## Bos taurus Cytoplasmic linker associated protein 2 (CLASP2)

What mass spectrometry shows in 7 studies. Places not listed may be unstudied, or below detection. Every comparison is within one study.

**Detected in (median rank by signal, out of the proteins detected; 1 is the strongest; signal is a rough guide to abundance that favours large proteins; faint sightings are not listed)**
  arcuate nucleus — rank 340 of 4300 (1 study)
  cerebral cortex — rank 690 of 1200 (1 study)
  MDBK cells (Bos taurus with Caprine alphaherpesvirus 1) — rank 1500 of 3100 (1 study)
  MDBK cells — rank 1600 of 3100 (1 study)
  testis — rank 2300 of 4400 (1 study)
  anterior pituitary — rank 2200 of 3800 (1 study)
  kidney — rank 3200 of 5200 (1 study)

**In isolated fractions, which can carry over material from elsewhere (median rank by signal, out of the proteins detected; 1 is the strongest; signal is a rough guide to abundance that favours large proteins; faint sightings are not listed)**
  lens cortex, insoluble fraction — rank 290 of 1200 (1 study)

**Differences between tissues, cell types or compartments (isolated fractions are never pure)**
  outer cortex region 2 vs inner cortex [insoluble fraction of lens cortex fiber cells from bovine lenses]: 9.3× higher (n=4)